## M1 polarisation versus unpolarised state in the secretome of wild-type mouse bone marrow-derived macrophages

Wild-type mouse bone marrow-derived macrophages were polarised to the pro-inflammatory M1 state or left unpolarised (M0), and the proteins they released into the culture medium were compared. M1 macrophages are the classically activated type that drives inflammation and host defence.

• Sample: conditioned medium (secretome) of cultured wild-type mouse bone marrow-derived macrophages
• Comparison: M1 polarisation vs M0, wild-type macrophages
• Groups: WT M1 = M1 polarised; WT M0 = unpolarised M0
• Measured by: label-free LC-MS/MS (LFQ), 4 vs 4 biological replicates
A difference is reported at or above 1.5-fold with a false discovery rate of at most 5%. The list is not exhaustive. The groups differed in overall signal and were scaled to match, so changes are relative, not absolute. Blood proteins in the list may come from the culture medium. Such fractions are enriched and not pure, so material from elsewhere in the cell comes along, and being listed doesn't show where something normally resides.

Of 838 proteins tested, 69 were higher and 80 lower in “WT M1” than in “WT M0”.

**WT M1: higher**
symbol	name	factor	consistent_replicates
Cmpk2	UMP-CMP kinase 2, mitochondrial	58×	4/4
Thbs1	Thrombospondin-1	28×	4/4
Il1rn	Interleukin-1 receptor antagonist protein	25×	4/4
Ass1	Argininosuccinate synthase	6.9×	4/4
Arg1	Arginase-1	5×	4/4
Fth1	Ferritin heavy chain	4.7×	4/4
Sod2	Superoxide dismutase [Mn], mitochondrial	4.6×	4/4
Lgals3bp	Galectin-3-binding protein	4.3×	4/4
B2m	Beta-2-microglobulin	3.8×	4/4
Pnp	Purine nucleoside phosphorylase	3.7×	4/4
H2-D1/H2-L	H-2 class I histocompatibility antigen, D-B alpha chain	3.6×	4/4
Stat1	Signal transducer and activator of transcription 1	3.6×	4/4
Flnb	Filamin-B	3.5×	3/3
Cd14	Monocyte differentiation antigen CD14	3.5×	4/4
Ifi211	Interferon-activable protein 211	3.4×	4/4
Rigi	Antiviral innate immune response receptor RIG-I	3.4×	3/3
Rnf213	E3 ubiquitin-protein ligase RNF213	3.1×	4/4
Ca13	Carbonic anhydrase 13	3×	2/2
Lamp2	Lysosome-associated membrane glycoprotein 2	2.8×	2/2
Tgfbi	Transforming growth factor-beta-induced protein ig-h3	2.8×	4/4
Ctss	Cathepsin S	2.5×	4/4
Ctsz	Cathepsin Z	2.5×	4/4
Cfp	Properdin	2.5×	4/4
Lgals9	Galectin-9	2.3×	2/2
Nampt	Nicotinamide phosphoribosyltransferase	2.2×	4/4
Chmp4b	Charged multivesicular body protein 4b	2.2×	4/4
Fn1	Fibronectin	2.1×	4/4
Ctsc	Dipeptidyl peptidase 1	2.1×	4/4
Psmb10	Proteasome subunit beta type-10	2.1×	4/4
Snx6	Sorting nexin-6	2.1×	2/2
Psmb9	Proteasome subunit beta type-9	2.1×	4/4
Ifi204	Interferon-activable protein 204	2×	4/4
Ssrp1	FACT complex subunit SSRP1	2×	2/2
Npc2	NPC intracellular cholesterol transporter 2	2×	4/4
Plbd1	Phospholipase B-like 1	2×	3/3
Plek	Pleckstrin	2×	2/2
Gstm1	Glutathione S-transferase Mu 1	1.9×	4/4
Eif4e	Eukaryotic translation initiation factor 4E	1.8×	2/2
Pin4	Peptidyl-prolyl cis-trans isomerase NIMA-interacting 4	1.8×	2/2
Ehd1	EH domain-containing protein 1	1.8×	4/4
Atp5f1b	ATP synthase F(1) complex catalytic subunit beta, mitochondrial	1.7×	4/4
Psme2	Proteasome activator complex subunit 2	1.7×	4/4
Ctsl	Procathepsin L	1.7×	4/4
Zyx	Zyxin	1.7×	3/3
Ftl1	Ferritin light chain 1	1.7×	4/4
Casp3	Caspase-3	1.7×	3/3
Sqstm1	Sequestosome-1	1.7×	4/4
Pgm1	Phosphoglucomutase-1	1.6×	4/4
Calu	Calumenin	1.6×	3/3
Gda	Guanine deaminase	1.6×	4/4
Cd180	CD180 antigen	1.6×	2/2
Nucb2	Nucleobindin-2	1.6×	2/2
Prdx5	Peroxiredoxin-5, mitochondrial	1.6×	4/4
Tgm2	Protein-glutamine gamma-glutamyltransferase 2	1.6×	4/4
Gsr	Glutathione reductase, mitochondrial	1.6×	4/4
Prdx6	Peroxiredoxin-6	1.6×	4/4
Psma5	Proteasome subunit alpha type-5	1.6×	4/4
Ldhb	L-lactate dehydrogenase B chain	1.6×	2/2
Gyg1	Glycogenin-1	1.5×	4/4
Akr1a1	Aldo-keto reductase family 1 member A1	1.5×	4/4
Lap3	Cytosol aminopeptidase	1.5×	4/4
Hspa5	Endoplasmic reticulum chaperone BiP	1.5×	4/4

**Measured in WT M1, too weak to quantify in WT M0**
gene	description	replicates_detected
Gbp2	Guanylate-binding protein 2	4/4
Saa3	Serum amyloid A-3 protein	4/4
C3	Complement C3	4/4
Ifit1	Antiviral innate immune response effector IFIT1	4/4
Ifit2	Interferon-induced protein with tetratricopeptide repeats 2	4/4
Tnfrsf1b	Tumor necrosis factor receptor superfamily member 1B	4/4
Pla2g7	Platelet-activating factor acetylhydrolase	4/4

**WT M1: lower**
gene	protein	factor	consistent_replicates
Lpl	Lipoprotein lipase	18×	4/4
Dab2	Disabled homolog 2	7.5×	2/2
Mmp12	Macrophage metalloelastase	6×	4/4
Rps3a	Small ribosomal subunit protein eS1	5×	4/4
Pdcd6ip	Programmed cell death 6-interacting protein	4×	3/3
Mrc1	Macrophage mannose receptor 1	3.6×	4/4
Lrp1	Prolow-density lipoprotein receptor-related protein 1	3.6×	2/2
Rpl7a	Large ribosomal subunit protein eL8	3.3×	4/4
Copa	Coatomer subunit alpha	3.1×	3/3
Aco2	Aconitate hydratase, mitochondrial	3×	4/4
G3bp1	Ras GTPase-activating protein-binding protein 1	2.9×	2/2
Rpl6	Large ribosomal subunit protein eL6	2.9×	4/4
Pcna	Proliferating cell nuclear antigen	2.8×	4/4
Gart	Trifunctional purine biosynthetic protein adenosine-3	2.8×	2/2
Rps14	Small ribosomal subunit protein uS11	2.7×	2/2
Plec	Plectin	2.7×	4/4
Rcc2	Protein RCC2	2.6×	4/4
Psmd2	26S proteasome non-ATPase regulatory subunit 2	2.6×	4/4
Rpl23	Large ribosomal subunit protein uL14	2.6×	2/2
Rps24	Small ribosomal subunit protein eS24	2.6×	2/2
Rpl7	Large ribosomal subunit protein uL30	2.6×	2/2
Psmd1	26S proteasome non-ATPase regulatory subunit 1	2.4×	3/3
Rps10	Small ribosomal subunit protein eS10	2.3×	2/2
Rps13	Small ribosomal subunit protein uS15	2.3×	4/4
Myo1f	Unconventional myosin-If	2.2×	2/2
Srm	Spermidine synthase	2.2×	2/2
Rps25	Small ribosomal subunit protein eS25	2.2×	3/3
Rad23b	UV excision repair protein RAD23 homolog B	2.2×	3/3
Cd36	Platelet glycoprotein 4	2.1×	2/2
Ahsa1	Activator of 90 kDa heat shock protein ATPase homolog 1	2.1×	3/3
Rpl24	Large ribosomal subunit protein eL24	2×	4/4
Snx5	Sorting nexin-5	2×	2/2
Rpl3	Large ribosomal subunit protein uL3	2×	4/4
Rpl14	Large ribosomal subunit protein eL14	2×	4/4
Vwa5a	von Willebrand factor A domain-containing protein 5A	1.9×	4/4
Rps18	Small ribosomal subunit protein uS13	1.9×	4/4
Hnrnpf	Heterogeneous nuclear ribonucleoprotein F	1.9×	4/4
Nrp1	Neuropilin-1	1.9×	2/2
Nap1l1	Nucleosome assembly protein 1-like 1	1.9×	4/4
Pitpna	Phosphatidylinositol transfer protein alpha isoform	1.9×	4/4
Sae1	SUMO-activating enzyme subunit 1	1.8×	2/2
Rps9	Small ribosomal subunit protein uS4	1.8×	2/2
Rpl4	Large ribosomal subunit protein uL4	1.8×	3/3
Rps11	Small ribosomal subunit protein uS17	1.8×	3/3
Rpsa	Small ribosomal subunit protein uS2	1.8×	4/4
Dync1h1	Cytoplasmic dynein 1 heavy chain 1	1.8×	2/2
Rps7	Small ribosomal subunit protein eS7	1.8×	2/2
Rpl12	Large ribosomal subunit protein uL11	1.8×	4/4
Strap	Serine-threonine kinase receptor-associated protein	1.8×	2/2
Kars1	Lysine--tRNA ligase	1.8×	4/4
Syncrip	Heterogeneous nuclear ribonucleoprotein Q	1.8×	3/3
Twf2	Twinfilin-2	1.8×	2/2
Ptbp1	Polypyrimidine tract-binding protein 1	1.8×	4/4
Rpl18	Large ribosomal subunit protein eL18	1.8×	2/2
Pabpc1	Polyadenylate-binding protein 1	1.8×	4/4
Sptan1	Spectrin alpha chain, non-erythrocytic 1	1.7×	2/2
Rps3	Small ribosomal subunit protein uS3	1.7×	4/4
Rpl13a	Large ribosomal subunit protein uL13	1.7×	3/3
Rps2	Small ribosomal subunit protein uS5	1.7×	4/4
Tuba1c	Tubulin alpha-1C chain	1.7×	4/4
Rpl11	Large ribosomal subunit protein uL5	1.7×	4/4
Rps4x	Small ribosomal subunit protein eS4	1.7×	4/4
Map4	Microtubule-associated protein 4	1.7×	4/4
Rdx	Radixin	1.7×	4/4
Prpf19	Pre-mRNA-processing factor 19	1.7×	2/2
Rpl13	Large ribosomal subunit protein eL13	1.6×	2/2
Gsto1	Glutathione S-transferase omega-1	1.6×	4/4
Rpl8	Large ribosomal subunit protein uL2	1.6×	2/2
Eef1g	Elongation factor 1-gamma	1.6×	4/4
Dars1	Aspartate--tRNA ligase, cytoplasmic	1.6×	4/4
Psmd11	26S proteasome non-ATPase regulatory subunit 11	1.6×	3/3
Rps5	Small ribosomal subunit protein uS7	1.6×	4/4
Vim	Vimentin	1.6×	4/4
Rps8	Small ribosomal subunit protein eS8	1.6×	4/4
Nsfl1c	NSFL1 cofactor p47	1.6×	2/2
Rpl27	Large ribosomal subunit protein eL27	1.6×	2/2
Tubb5	Tubulin beta-5 chain	1.6×	4/4
Psmc6	26S proteasome regulatory subunit 10B	1.6×	3/3
Rplp0	Large ribosomal subunit protein uL10	1.5×	4/4
Hnrnph1	Heterogeneous nuclear ribonucleoprotein H	1.5×	4/4

Proteins higher in M1 medium include interferon-induced factors (Ifit1, Ifit2, Gbp2, Stat1, Rigi), the acute-phase protein Saa3, complement C3 and the IL-1 receptor antagonist. The lower side includes the mannose receptor Mrc1, Cd36 and lipoprotein lipase, proteins associated with the resting or alternatively activated state. Many ribosomal and other intracellular proteins are also lower; in conditioned medium these most likely reflect release from damaged cells, not active secretion.